# TNFAIP6 – Tumor necrosis factor-inducible gene 6 protein, Homo sapiens [P98066]

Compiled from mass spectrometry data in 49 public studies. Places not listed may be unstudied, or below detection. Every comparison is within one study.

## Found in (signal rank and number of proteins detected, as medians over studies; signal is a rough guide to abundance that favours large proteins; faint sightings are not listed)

midbrain organoids — rank 380 of 6300 (1 study)
synovial fluid — rank 210 of 490 (1 study)
intervertebral disc — rank 490 of 1400 (1 study)
NP/inner annulus fibrosus — rank 430 of 990 (1 study)
inner annulus fibrosus — rank 460 of 970 (1 study)
outer annulus fibrosus — rank 610 of 1500 (1 study)
nucleus pulposus — rank 520 of 830 (1 study)
myospheres — rank 930 of 2500 (1 study)
drain fluid — rank 730 of 1100 (1 study)
esophagus — rank 1100 of 1600 (1 study)
Ewing sarcoma cells — rank 2500 of 7300 (1 study)
sonicate fluid — rank 1700 of 2700 (1 study)
cartilage chondrocytes — rank 1900 of 3100 (1 study)
blood neutrophils — rank 2300 of 3800 (7 studies, 1400 to 2600)
aortic valve — rank 2500 of 3800 (1 study)
sperm — rank 3600 of 6800 (2 studies, 3000 to 4200)
iPSC-derived cardioids — rank 3000 of 4600 (1 study)
DKFZ-BT66 cells — rank 3600 of 5700 (1 study)
mesenchymal stem cells — rank 4400 of 6800 (1 study)
head and neck squamous cell carcinoma tumor — rank 6400 of 9200 (1 study)

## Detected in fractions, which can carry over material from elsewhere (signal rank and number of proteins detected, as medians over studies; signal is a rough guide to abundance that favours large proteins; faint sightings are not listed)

cardiac progenitor cells, extracellular vesicles — rank 150 of 960 (2 studies, 20 to 280)
adipose-derived mesenchymal stromal cells, culture medium — rank 150 of 880 (3 studies, 52 to 670)
ASC52telo cells, extracellular vesicles — rank 320 of 3700 (1 study)
pancreatic stellate cells, culture medium — rank 340 of 1100 (1 study)
mesenchymal stromal cells, extracellular vesicles — rank 630 of 2200 (1 study)
engineered vascular tissue, ECM-enriched extract (guanidine) — rank 1500 of 7800 (1 study)

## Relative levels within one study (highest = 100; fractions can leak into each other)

cancer-associated fibroblasts culture medium 100, colorectal cancer cell lines culture medium 62, lung cancer cell lines culture medium 51, pancreatic cancer cell lines culture medium 44

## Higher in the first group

inflammatory cytokines (TNF-alpha, IL-6, sIL-6R) vs untreated — culture medium of human articular cartilage explants — 81-fold (n=3, technical repeats)
cytokines plus injury vs untreated — culture medium of human articular cartilage explants — 32-fold (n=3, technical repeats)
TSG-6 CRISPR activation vs non-targeting CRISPR activation control — extracellular vesicles from conditioned serum-free medium of human ASC52telo mesenchymal stem cells — 51-fold (n=3)
triple-negative breast tumor vs matched adjacent non-tumor tissue — surgically resected breast tissue from patients with triple-negative breast cancer — quantified only in TNBC tumor (n=9)
HSV-1 infection 36 h vs 0 h — human gingival fibroblasts cultured in vitro — 7.9-fold (n=3)
HSV-1 infection 48 h vs 0 h — human gingival fibroblasts cultured in vitro — 8.6-fold (n=3)
HSV-1 infection 72 h vs 0 h — human gingival fibroblasts cultured in vitro — 9.1-fold (n=3)
gefitinib-resistant HCC827/GR vs parental HCC827 — human HCC827 lung adenocarcinoma cells — quantified only in GR resistant (n=3)
LPS (6 h) vs unstimulated — human iPSC-derived macrophages (KOLF2 line) differentiated in culture — 6.9-fold (n=3)
squamous cell carcinoma vs adenocarcinoma — early-stage non-small cell lung cancer tumours — 1.6-fold (n=32)
TGF-β1 vs untreated — conditioned medium of human LX-2 hepatic stellate cell line — 4-fold (n=4)
LPS (4 h) vs untreated — human monocyte-derived dendritic cells differentiated in culture from blood monocytes — 7.3-fold (n=5)
M1 polarization (LPS + IFN-gamma) vs M2 polarization (IL-4 + IL-13) — in vitro polarized macrophages derived from blood monocytes of healthy donors — quantified only in M1 macrophages (n=3)
TGFb1 (20 ng/ml, 5 h) vs untreated, both with control siRNA — conditioned medium of immortalized Duchenne muscular dystrophy human myotubes — 12-fold (n=3)
TGFb1 (20 ng/ml, 5 h) vs untreated, both with SETDB1 knockdown — conditioned medium of immortalized Duchenne muscular dystrophy human myotubes — 7.6-fold (n=3)
M1 polarization (LPS + IFN-γ, 24 h) vs resting M0, wild-type cells — secretome (serum-free conditioned medium) of PMA-differentiated human THP-1 macrophages — quantified only in WT M1 (n=3)
M1 polarization (LPS + IFN-γ, 24 h) vs resting M0, serglycin knockout cells — secretome (serum-free conditioned medium) of PMA-differentiated human THP-1 macrophages — quantified only in KO M1 (n=3)

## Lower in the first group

CHIR99021 vs untreated — concentrated conditioned medium of human bone marrow-derived multipotent stromal cells cultured in serum-free medium — 1.8-fold (n=4)
M2a (M-CSF, then IL-4 and IL-13) vs M1 (GM-CSF, then LPS and IFN-γ) — primary human monocyte-derived macrophages differentiated in vitro from blood CD14+ monocytes — quantified only in M1 (n=4)
extracellular ORF8 (12 h) vs mock — human monocyte-derived M1 macrophages (M-CSF differentiated, then LPS and IFN-γ for 2 days) — 2.7-fold (n=3)
extracellular ORF8 (48 h) vs mock — human monocyte-derived M1 macrophages (M-CSF differentiated, then LPS and IFN-γ for 2 days) — 2.9-fold (n=3)
SHP099 vs DMSO — conditioned medium of human pancreatic stellate cells — 2.3-fold (n=3)
crenolanib vs PDGFB — conditioned medium of human pancreatic stellate cells — 1.9-fold (n=3)

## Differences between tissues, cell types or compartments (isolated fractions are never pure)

CAF secretome vs colorectal cancer cell secretome — Homo sapiens culture medium — 1.7-fold higher (n=9)
extracellular vesicle fraction vs soluble factor fraction — serum-free conditioned medium of human MRC5 lung fibroblasts — 4.7-fold higher (n=5)